Title: Retinoblastoma-related protein 1 (RBR1) in Arabidopsis thaliana

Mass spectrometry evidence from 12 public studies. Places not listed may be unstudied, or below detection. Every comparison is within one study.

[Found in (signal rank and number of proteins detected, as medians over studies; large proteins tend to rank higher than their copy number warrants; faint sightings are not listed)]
* embryo [no. 790 of 1900 (1 study)]
* cultured cells [no. 1500 of 5100 (2 studies, 570 to 2400)]
* whole plant [no. 2400 of 10000 (1 study)]
* seedling [no. 4200 of 6100 (1 study)]
* seed [no. 5300 of 7800 (1 study)]

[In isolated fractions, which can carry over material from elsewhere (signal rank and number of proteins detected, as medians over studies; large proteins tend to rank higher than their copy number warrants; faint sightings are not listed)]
* cultured cells, clathrin-coated vesicles [no. 720 of 3400 (1 study)]

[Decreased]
* carbon starvation vs control with carbon, in atg7 knockout — Arabidopsis thaliana plants — quantified only in atg7 control (n=4)

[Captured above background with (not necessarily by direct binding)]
* GBPL3-TurboID-3HA pull-down vs wild-type control pull-down — streptavidin pull-downs from biotin-treated 7-day-old Arabidopsis thaliana seedlings — quantified only in GBPL3 bait (n=2)
* ACINUS-TurboID vs TurboID-YFP control — streptavidin pull-downs from 10-day-old Arabidopsis thaliana seedlings — 2.9× (n=3)
* ACINUS ΔRSB-TurboID pull-down vs YFP-TurboID control — streptavidin pull-downs from biotin-treated Arabidopsis thaliana seedlings expressing TurboID fusions — 2.8× (n=3)
* CHR4 pull-down vs YFP alone — GFP-trap pull-downs from nuclei of Arabidopsis thaliana shoot tissue — quantified only in CHR4 bait (n=3)

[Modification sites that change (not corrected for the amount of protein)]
* S675 phosphorylation (Q9LKZ3): phosphate vs phosphate-starved — Arabidopsis thaliana suspension cell cultures — 7.9× higher (n=4)
* S675 phosphorylation (Q9LKZ3): phosphate vs phosphite — Arabidopsis thaliana suspension cell cultures — 21× higher (n=3)